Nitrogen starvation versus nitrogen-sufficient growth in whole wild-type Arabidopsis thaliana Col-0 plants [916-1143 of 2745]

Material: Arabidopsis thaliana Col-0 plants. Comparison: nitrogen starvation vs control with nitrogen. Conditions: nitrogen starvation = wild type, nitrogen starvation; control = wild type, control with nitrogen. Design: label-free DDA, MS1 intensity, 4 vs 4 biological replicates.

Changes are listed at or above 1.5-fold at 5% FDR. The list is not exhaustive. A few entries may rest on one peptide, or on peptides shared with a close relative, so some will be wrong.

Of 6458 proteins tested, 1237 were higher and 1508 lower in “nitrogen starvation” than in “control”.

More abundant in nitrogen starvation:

| Symbol | Name | Fold |
| --- | --- | --- |
| At5g38100 | Probable S-adenosylmethionine-dependent methyltransferase At5g38100 | 2.6× |
| MO2 | Monooxygenase 2 | 2.6× |
| SDR3a | Short-chain dehydrogenase reductase 3a | 2.6× |
| At4g25680 | PPPDE domain-containing protein | 2.6× |
| FATA | Oleoyl-acyl carrier protein thioesterase 1, chloroplastic | 2.6× |
| TET8 | Tetraspanin-8 | 2.6× |
| PNP2 | Polyribonucleotide nucleotidyltransferase 2, mitochondrial | 2.6× |
| LOG8 | Cytokinin riboside 5'-monophosphate phosphoribohydrolase LOG8 | 2.6× |
| PAE3 | Pectin acetylesterase 3 | 2.6× |
| At5g05570 | Tomosyn | 2.5× |
| At4g15610 | CASP-like protein 1D1 | 2.5× |
| At5g18200 | ADP-glucose phosphorylase | 2.5× |
| LAC3 | Laccase-3 | 2.5× |
| CXE20 | Carboxylesterase 20 | 2.5× |
| At1g79260 | Peroxynitrite isomerase Rv2717c | 2.5× |
| MVD2 | Diphosphomevalonate decarboxylase MVD2, peroxisomal | 2.5× |
| CM2 | Chorismate mutase 2 | 2.5× |
| NRS/ER | Bifunctional dTDP-4-dehydrorhamnose 3,5-epimerase/dTDP-4-dehydrorhamnose reductase | 2.5× |
| TOL2 | TOM1-like protein 2 | 2.5× |
| NPF8.1 | Protein NRT1/ PTR FAMILY 8.1 | 2.5× |
| CRK29 | Cysteine-rich receptor-like protein kinase 29 | 2.5× |
| At1g67360 | REF/SRPP-like protein At1g67360 | 2.5× |
| LTPG28 | Non-specific lipid transfer protein GPI-anchored 28 | 2.5× |
| PGL4 | Probable 6-phosphogluconolactonase 4 | 2.5× |
| NMT1 | Phosphoethanolamine N-methyltransferase 1 | 2.5× |
| 4CLL5 | Peroxisomal OPC-8:0-CoA ligase 1 | 2.5× |
| At1g22280 | Probable protein phosphatase 2C 9 | 2.5× |
| At5g10830 | (thale cress) hypothetical protein | 2.5× |
| BGAL3 | Beta-galactosidase 3 | 2.5× |
| At1g06550 | 3-hydroxyisobutyryl-CoA hydrolase-like protein 5 | 2.5× |
| WRKY1 | WRKY transcription factor 1 | 2.5× |
| RAF24 | RAF-like serine/threonine-protein kinase 24 | 2.5× |
| UGT84A3 | UDP-glycosyltransferase 84A3 | 2.5× |
| At3g03070 | NADH dehydrogenase [ubiquinone] iron-sulfur protein 6, mitochondrial | 2.5× |
| At1g15230 | Uncharacterized protein | 2.5× |
| FKBP17-2 | Peptidyl-prolyl cis-trans isomerase FKBP17-2, chloroplastic | 2.5× |
| At5g63010 | Diphthine methyltransferase | 2.5× |
| At2g46140 | Desiccation-related protein At2g46140 | 2.5× |
| GLU2 | Ferredoxin-dependent glutamate synthase 2, chloroplastic | 2.5× |
| FMOGS-OX4 | Flavin-containing monooxygenase FMO GS-OX4 | 2.5× |
| At1g28660 | GDSL esterase/lipase At1g28660 | 2.5× |
| VAMP711 | Vesicle-associated membrane protein 711 | 2.5× |
| At5g64500 | Probable sphingolipid transporter spinster homolog 2 | 2.5× |
| At4g22530 | S-adenosyl-L-methionine-dependent methyltransferases superfamily protein | 2.5× |
| GLN1-2 | Glutamine synthetase cytosolic isozyme 1-2 | 2.4× |
| TSB2 | Tryptophan synthase beta chain 2, chloroplastic | 2.4× |
| GRIP | Protein GRIP | 2.4× |
| At2g34357 | ARM repeat superfamily protein | 2.4× |
| AT5G40510.2 |  | 2.4× |
| PIN3 | Auxin efflux carrier component 3 | 2.4× |
| At3g05520 | F-actin-capping protein subunit alpha | 2.4× |
| DHFS | Dihydrofolate synthetase | 2.4× |
| SAL4 | Probable 3'(2'),5'-bisphosphate nucleotidase 4 | 2.4× |
| At3g26770 | Alcohol dehydrogenase-like protein | 2.4× |
| At1g58270 | Expressed protein | 2.4× |
| NOI4 | Protein NOI4 | 2.4× |
| ARID3 | AT-rich interactive domain-containing protein 3 | 2.4× |
| COBL7 | COBRA-like protein 7 | 2.4× |
| DBP | Remorin | 2.4× |
| UGT87A2 | UDP-glycosyltransferase 87A2 | 2.4× |
| RBL15 | Rhomboid-like protein 15 | 2.4× |
| INVB | Probable alkaline/neutral invertase B | 2.4× |
| CYP708A2 | Cytochrome P450 708A2 | 2.4× |
| TET3 | Tetraspanin-3 | 2.4× |
| GSTL1 | Glutathione S-transferase L1 | 2.4× |
| PPC3-1.2 | Probable protein phosphatase 2C 20 | 2.4× |
| SDR4 | Short-chain dehydrogenase reductase 4 | 2.4× |
| HAL3A | Phosphopantothenoylcysteine decarboxylase | 2.4× |
| UGT76B1 | UDP-glycosyltransferase 76B1 | 2.4× |
| ERD7 | Protein EARLY-RESPONSIVE TO DEHYDRATION 7, chloroplastic | 2.4× |
| At4g36945 | PI-PLC X domain-containing protein At5g67130 | 2.4× |
| OPR3 | 12-oxophytodienoate reductase 3 | 2.4× |
| UGD3 | UDP-glucose 6-dehydrogenase 3 | 2.4× |
| NFYB2 | Nuclear transcription factor Y subunit B-2 | 2.4× |
| SCPL29 | Serine carboxypeptidase-like 29 | 2.4× |
| MSR2 | Protein MANNAN SYNTHESIS-RELATED 2 | 2.4× |
| TKL-2 | Transketolase-2, chloroplastic | 2.4× |
| MDAR3 | Monodehydroascorbate reductase 3 | 2.4× |
| At1g03900 | Uncharacterized protein At1g03900 | 2.4× |
| At1g14060 | (thale cress) hypothetical protein | 2.4× |
| PUX13 | Plant UBX domain-containing protein 13 | 2.4× |
| GBSS1 | Granule-bound starch synthase 1, chloroplastic/amyloplastic | 2.3× |
| At2g01410 | NHL domain-containing protein | 2.3× |
| At5g58110 | AT5g58110/k21l19_90 | 2.3× |
| STT3A | Dolichyl-diphosphooligosaccharide--protein glycosyltransferase subunit STT3A | 2.3× |
| At3g53980 | (thale cress) hypothetical protein | 2.3× |
| At1g33030 | O-methyltransferase family protein | 2.3× |
| JAL10 | Jacalin-related lectin 10 | 2.3× |
| At3g10530 | BING4 C-terminal domain-containing protein | 2.3× |
| At4g22290 | (thale cress) hypothetical protein | 2.3× |
| At3g51890 | Clathrin light chain 3 | 2.3× |
| UGT71B5 | UDP-glycosyltransferase 71B5 | 2.3× |
| At2g25240 | Serpin-Z10 | 2.3× |
| At4g29490 | Xaa-Pro dipeptidase | 2.3× |
| PUB41 | U-box domain-containing protein 41 | 2.3× |
| ASP4 | Aspartate aminotransferase, cytoplasmic isozyme 2 | 2.3× |
| PPA4 | Soluble inorganic pyrophosphatase 4 | 2.3× |
| WIT1 | WPP domain-interacting tail-anchored protein 1 | 2.3× |
| At2g25950 | PITH domain protein (DUF1000) | 2.3× |
| PER23 | Peroxidase 23 | 2.3× |
| GAD1 | Glutamate decarboxylase 1 | 2.3× |
| PIRL1 | Plant intracellular Ras-group-related LRR protein 1 | 2.3× |
| PAT | Bifunctional aspartate aminotransferase and glutamate/aspartate-prephenate aminotransferase | 2.3× |
| At3g26450 | Major latex protein, putative | 2.3× |
| At3g23600 | Dienelactone hydrolase domain-containing protein | 2.3× |
| At1g21440 | At1g21440 | 2.3× |
| At4g12590 | ER membrane protein complex subunit 3 | 2.3× |
| AT5G35690.1 | Wss1/SPRTN type repair protease B | 2.3× |
| At5g51830 | Probable fructokinase-7 | 2.3× |
| BGLU25 | Probable inactive beta-glucosidase 25 | 2.3× |
| AT2G03720.2 | morphogenesis of root hair 6 | 2.3× |
| SBT1.7 | Subtilisin-like protease SBT1.7 | 2.3× |
| SUS4 | Sucrose synthase 4 | 2.3× |
| At2g30930 | Expressed protein | 2.3× |

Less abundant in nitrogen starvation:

| Gene name | Protein | Fold |
| --- | --- | --- |
| At4g23050 | non-specific serine/threonine protein kinase | 3.9× |
| At5g09450 | Pentatricopeptide repeat-containing protein At5g09450, mitochondrial | 3.9× |
| PETJ | Cytochrome c6, chloroplastic | 3.9× |
| HEI10 | E3 ubiquitin-protein ligase CCNB1IP1 homolog | 3.8× |
| FDC2 | Ferredoxin C 2, chloroplastic | 3.8× |
| AT3G23700.1 | S1 RNA-binding ribosomal protein 1 | 3.8× |
| ACX2 | Acyl-coenzyme A oxidase 2, peroxisomal | 3.8× |
| PRXQ | Peroxiredoxin Q, chloroplastic | 3.8× |
| AT1G19740.1 | Lon domain-containing protein 1 | 3.8× |
| SKL2 | Probable inactive shikimate kinase like 2, chloroplastic | 3.8× |
| At4g18330 | protein-synthesizing GTPase | 3.8× |
| PDIL2-2 | Protein disulfide-isomerase like 2-2 | 3.8× |
| AT2G35660.1 |  | 3.8× |
| ASN2 | Asparagine synthetase [glutamine-hydrolyzing] 2 | 3.7× |
| AT1G49510.3 | DELAYED PALE-GREENING1, embryo defective 1273 | 3.7× |
| CP12-2 | Calvin cycle protein CP12-2, chloroplastic | 3.7× |
| RPL28 | Large ribosomal subunit protein bL28c | 3.7× |
| At5g05210 | AT5g05210/K2A11_8 | 3.7× |
| At1g24360 | 3-oxoacyl-[acyl-carrier-protein] reductase, chloroplastic | 3.7× |
| MTERF4 | Transcription termination factor MTERF4, chloroplastic | 3.7× |
| AT4G21445.1 | CHLORORESPIRATORY REDUCTION 9 | 3.7× |
| BDX | Protein BIIDXI | 3.7× |
| OVA4 | Tryptophan--tRNA ligase, chloroplastic/mitochondrial | 3.7× |
| PAC | Protein PALE CRESS, chloroplastic | 3.7× |
| At1g49975 | AT1G49975 protein | 3.7× |
| PUB5 | U-box domain-containing protein 5 | 3.7× |
| RH11 | DEAD-box ATP-dependent RNA helicase 11 | 3.7× |
| PTAC10 | Protein PLASTID TRANSCRIPTIONALLY ACTIVE 10 | 3.7× |
| RPI2 | Probable ribose-5-phosphate isomerase 2 | 3.7× |
| SKL1 | Probable inactive shikimate kinase like 1, chloroplastic | 3.7× |
| PER12 | Peroxidase 12 | 3.7× |
| NAA15 | N-terminal acetyltransferase A complex auxiliary subunit NAA15 | 3.6× |
| PCMP-A3 | Pentatricopeptide repeat-containing protein At1g71460, chloroplastic | 3.6× |
| At1g19880 | PLASTICITY OF ROSETTE TO NITROGEN 1 | 3.6× |
| At5g08180 | H/ACA ribonucleoprotein complex subunit 2-like protein | 3.6× |
| petA | Cytochrome f | 3.6× |
| At1g38790 | Uncharacterized protein | 3.6× |
| AT5G08050.1 |  | 3.6× |
| PMDH2 | Malate dehydrogenase 2, peroxisomal | 3.6× |
| At5g44380 | Berberine bridge enzyme-like 24 | 3.6× |
| At2g40430 | Ribosome biogenesis protein NOP53 | 3.6× |
| BGLU44 | Beta-glucosidase 44 | 3.6× |
| At5g05030 | Neprosin PEP catalytic domain-containing protein | 3.6× |
| MSRB1 | Peptide methionine sulfoxide reductase B1, chloroplastic | 3.6× |
| At1g02870 | Nucleolar protein 16 | 3.6× |
| PDR2 | Probable manganese-transporting ATPase PDR2 | 3.6× |
| JAL11 | Jacalin-related lectin 11 | 3.6× |
| RAF1.2 | Rubisco accumulation factor 1.2, chloroplastic | 3.6× |
| At4g03120 | U1 small nuclear ribonucleoprotein C | 3.6× |
| rpl33 | Large ribosomal subunit protein bL33c | 3.6× |
| PPAN | Peter Pan-like protein | 3.6× |
| RFS2 | Probable galactinol--sucrose galactosyltransferase 2 | 3.5× |
| EIF2A | Eukaryotic translation initiation factor 2 subunit alpha | 3.5× |
| CAM7 | Calmodulin-7 | 3.5× |
| atpI | ATP synthase subunit a, chloroplastic | 3.5× |
| At1g04680 | Probable pectate lyase 1 | 3.5× |
| AZI1 | pEARLI1-like lipid transfer protein 1 | 3.5× |
| At1g71500 | PhotoSystem B protein 33, Light-harvesting-like 8 | 3.5× |
| TOZ | Protein TORMOZ EMBRYO DEFECTIVE | 3.5× |
| GER3 | Germin-like protein subfamily 3 member 3 | 3.5× |
| NUCL1 | Nucleolin 1 | 3.5× |
| SWA2 | Protein SLOW WALKER 2 | 3.5× |
| At5g11240 | Nuclear Glucose-responsive WD40 protein1, GLUCOSE HYPERSENSITIVE 40 | 3.5× |
| PNP1 | Polyribonucleotide nucleotidyltransferase 1, chloroplastic | 3.5× |
| RH53 | DEAD-box ATP-dependent RNA helicase 53, mitochondrial | 3.5× |
| RBOHJ | Putative respiratory burst oxidase homolog protein J | 3.5× |
| HCF101 | Fe-S cluster assembly factor HCF101, chloroplastic | 3.5× |
| At3g01400 | (thale cress) hypothetical protein | 3.4× |
| At5g53860 | ANGULATA 7, EMBRYO DEFECTIVE 2737, EMBRYO DEFECTIVE 64 | 3.4× |
| GLO2 | Glycolate oxidase 2 | 3.4× |
| SQD2 | Sulfoquinovosyl transferase SQD2 | 3.4× |
| At1g10510 | embryo defective 2004 | 3.4× |
| HIRD11 | Dehydrin HIRD11 | 3.4× |
| RABA1A | Ras-related protein RABA1a | 3.4× |
| TPT | Triose phosphate/phosphate translocator TPT, chloroplastic | 3.4× |
| 4CLL8 | 4-coumarate--CoA ligase-like 8 | 3.4× |
| CYP71B2 | Cytochrome P450 71B2 | 3.4× |
| LEC | Lectin-like protein LEC | 3.4× |
| At3g13150 | Pentatricopeptide repeat-containing protein At3g13150 | 3.4× |
| MORF9 | Multiple organellar RNA editing factor 9, chloroplastic | 3.4× |
| FKBP53 | Peptidyl-prolyl cis-trans isomerase FKBP53 | 3.4× |
| MEE14 | CCG-binding protein 1 | 3.4× |
| GLO1 | Glycolate oxidase 1 | 3.3× |
| NMT3 | Phosphoethanolamine N-methyltransferase 3 | 3.3× |
| PAE11 | Pectin acetylesterase 11 | 3.3× |
| AT5G46260.1 |  | 3.3× |
| At3g19508 | LYR motif-containing protein At3g19508 | 3.3× |
| APC7 | Anaphase-promoting complex subunit 7 | 3.3× |
| AT3G11070.1 |  | 3.3× |
| At2g27290 | At2g27290 | 3.3× |
| PYL2 | Abscisic acid receptor PYL2 | 3.3× |
| At1g33810 | Uncharacterized protein | 3.3× |
| At2g20280 | Zinc finger CCCH domain-containing protein 21 | 3.3× |
| SPR1 | Protein SPIRAL1 | 3.3× |
| At1g73940 | (thale cress) hypothetical protein | 3.3× |
| GRXC5 | Glutaredoxin-C5, chloroplastic | 3.3× |
| SF1 | Splicing factor-like protein 1 | 3.3× |
| At3g54400 | Peptidase A1 domain-containing protein | 3.3× |
| RBCS-1A | Ribulose bisphosphate carboxylase small subunit 1A, chloroplastic | 3.3× |
| AN | C-terminal binding protein AN | 3.3× |
| CP29B | RNA-binding protein CP29B, chloroplastic | 3.3× |
| PHOT1 | Phototropin-1 | 3.3× |
| CTN | Splicing factor Cactin | 3.2× |
| CKA4 | Casein kinase II subunit alpha-4, chloroplastic | 3.2× |
| rps11 | Small ribosomal subunit protein uS11c | 3.2× |
| PRXIID | Peroxiredoxin-2D | 3.2× |
| AT4G16990.12 | RESISTANCE TO LEPTOSPHAERIA MACULANS 3, TIR-NBS16 | 3.2× |
| BRM | ATP-dependent helicase BRM | 3.2× |
| CRR7 | Protein CHLORORESPIRATORY REDUCTION 7, chloroplastic | 3.2× |
| GSTU1 | Glutathione S-transferase U1 | 3.2× |
| CJD1 | Protein CHLOROPLAST J-LIKE DOMAIN 1, chloroplastic | 3.2× |
| At1g71070 | At1g71070/F23N20_6 | 3.2× |
| At3g51140 | DnaJ (DUF3353) | 3.2× |
| HCF164 | Thioredoxin-like protein HCF164, chloroplastic | 3.2× |